# Lamtor3 Ragulator complex protein LAMTOR3 in Rattus norvegicus

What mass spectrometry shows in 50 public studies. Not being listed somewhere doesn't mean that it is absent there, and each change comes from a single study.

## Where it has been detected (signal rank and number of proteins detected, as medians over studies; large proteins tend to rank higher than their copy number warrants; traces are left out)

bone marrow mesenchymal stromal cells: rank 500 of 7300 (1 study)
NR8383 cells: rank 1000 of 6000 (1 study)
atrial cardiomyocytes: rank 1200 of 4400 (1 study)
right ventricle: rank 1400 of 5300 (1 study)
cerebral cortex: rank 1300 of 3900 (1 study)
kidney tubules: rank 1700 of 5900 (1 study)
left ventricle: rank 1600 of 5400 (1 study)
cardiac fibroblasts: rank 1100 of 2800 (1 study)
cultured neuronal cells: rank 1800 of 6300 (1 study)
glomerulus: rank 1800 of 6200 (1 study)
left atrium: rank 1800 of 5600 (1 study)
kidney: rank 1700 of 5100 (5 studies, 840 to 2600)
right atrium: rank 1900 of 5700 (1 study)
PC12 cells: rank 1500 of 3700 (2 studies, 880 to 2100)
spinal cord: rank 2000 of 6200 (3 studies, 1900 to 3800)
testis: rank 1600 of 4200 (2 studies, 780 to 2500)
submandibular gland: rank 1800 of 4700 (1 study)
heart left ventricle: rank 1600 of 3300 (2 studies, 1300 to 1800)
INS-1 cells: rank 2000 of 5000 (1 study)
lung: rank 2100 of 5100 (3 studies, 1900 to 3100)
R28 cells: rank 2000 of 4200 (1 study)
heart: rank 2200 of 4300 (8 studies, middle half 1400 to 2400)
hippocampus: rank 2600 of 6400 (4 studies, 1200 to 4700)
cardiomyocytes: rank 2200 of 4000 (3 studies, 1600 to 3100)
brain: rank 2200 of 3900 (3 studies, 970 to 2400)
cerebellar white matter: rank 2500 of 4900 (1 study)
thymus: rank 2300 of 3800 (1 study)
medial amygdala: rank 2500 of 4500 (1 study)
liver: rank 2100 of 3300 (4 studies, 1300 to 3800)
cerebellum molecular layer: rank 2700 of 5100 (1 study)
INS-1E cells: rank 3900 of 10000 (1 study)
astrocytes: rank 2500 of 3700 (1 study)
frontal cortex: rank 3700 of 6700 (1 study)
neurointermediate lobe of pituitary: rank 4400 of 7400 (2 studies, 4000 to 4700)

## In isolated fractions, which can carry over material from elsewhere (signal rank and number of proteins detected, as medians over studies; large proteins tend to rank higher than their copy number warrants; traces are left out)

INS-1E cells, nucleus: rank 1500 of 9300 (1 study)
liver, microsomes: rank 1400 of 5400 (1 study)
L6 myoblasts, membranes: rank 1600 of 6200 (1 study)

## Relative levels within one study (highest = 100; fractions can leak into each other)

fractions of INS-1E cells: nucleus 100, whole 22, membranes 16, cytoplasm 5

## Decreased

7-day myotubes vs undifferentiated myoblasts, in membrane-enriched fraction of rat L6 myoblast cell line differentiated into myotubes: 1.5× (n=3)

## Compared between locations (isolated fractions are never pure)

cardiac fibroblasts vs cardiomyocytes, in Rattus norvegicus: 1.6× higher (n=3)
cytoplasm vs total lysate, in Rattus norvegicus INS-1E cells: 6× lower (n=3)
nucleus vs total lysate, in Rattus norvegicus INS-1E cells: 4.4× higher (n=3)
testis vs liver, both fresh frozen, in Rattus norvegicus: 2.5× higher (n=4)